**Proteins in leaves of the cassava-mosaic-resistant cultivar TMEB419 three weeks after Sri Lankan cassava mosaic virus inoculation**

Cassava (Manihot esculenta) cultivar TMEB419 is resistant to cassava mosaic disease. Its leaves were collected 21 days after inoculation with Sri Lankan cassava mosaic virus, a begomovirus that produces mosaic symptoms in susceptible plants. Proteins were measured by label-free LC-MS/MS.

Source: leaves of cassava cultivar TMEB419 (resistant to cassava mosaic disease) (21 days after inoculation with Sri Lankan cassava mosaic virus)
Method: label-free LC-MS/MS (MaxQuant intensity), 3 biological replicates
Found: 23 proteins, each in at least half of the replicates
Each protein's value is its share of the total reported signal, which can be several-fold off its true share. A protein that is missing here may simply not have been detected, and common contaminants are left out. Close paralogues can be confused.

1. rbcL Ribulose bisphosphate carboxylase large chain [B1NWF8]: 22%
2. rbcS Multifunctional fusion protein [Q9TLH3]: 16%
3. MANES_08G118900 Histone H2A [A0A2C9VHK0]: 7.6%
4. MANES_06G025200 Histone H2B [A0A2C9VM95]: 5.3%
5. MANES_10G027600 Ribulose bisphosphate carboxylase/oxygenase activase, chloroplastic [A0A2C9V2L1]: 4.2%
6. MANES_16G017000 16 kDa subunit of oxygen evolving system of photosystem II [A0A2C9U7P1]: 3.8%
7. MANES_14G166500 Non-specific lipid-transfer protein [A0A2C9UNI9]: 3.6%
8. MANES_01G069400 Histone H4 [A0A251LEJ6]: 3.3%
9. MANES_04G083800 Fructose-bisphosphate aldolase [A0A2C9W227]: 2.8%
10. MANES_01G112700 Bifunctional inhibitor/plant lipid transfer protein/seed storage helical domain-containing protein [A0A2C9WJN9]: 2.7%
11. HNL (S)-hydroxynitrile lyase [P52705]: 2.6%
12. MANES_08G171900 Non-specific lipid-transfer protein [A0A2C9VJ42]: 2.5%
13. MANES_16G056000 Photosystem I reaction center subunit III [A0A251JEI7]: 2.2%
14. atpB ATP synthase subunit beta, chloroplastic [B1NWF7]: 2%
15. MANES_02G089900 PsbP C-terminal domain-containing protein [A0A2C9WC71]: 1.1%
16. MANES_09G019900 Uncharacterized protein [A0A2C9V8E7]: 1%
17. MANES_06G168200 Histone H3 [A0A2C9VTN9]: 1%
18. MANES_17G066700 Chlorophyll a-b binding protein, chloroplastic [A0A2C9U5B1]: 0.99%
19. MANES_02G183300 40S ribosomal protein S18 [A0A2C9WFF5]: 0.92%
20. atpF ATP synthase subunit b, chloroplastic [B1NWD6]: 0.85%
21. MANES_04G096300 Glyceraldehyde-3-phosphate dehydrogenase [A0A2C9W189]: 0.84%
22. MANES_08G002600 60S ribosomal protein L4 C-terminal domain-containing protein [A0A2C9VC63]: 0.64%
23. MANES_03G013900 ATP synthase subunit b, chloroplastic [A0A2C9W5S7]: 0.43%

RuBisCO large and small subunits dominate the list. They are accompanied by RuBisCO activase, photosystem II oxygen-evolving subunits, photosystem I subunit III and chloroplast ATP synthase, as expected for green leaf tissue. Several non-specific lipid-transfer proteins and (S)-hydroxynitrile lyase, a cyanogenesis enzyme typical of cassava, also rank high.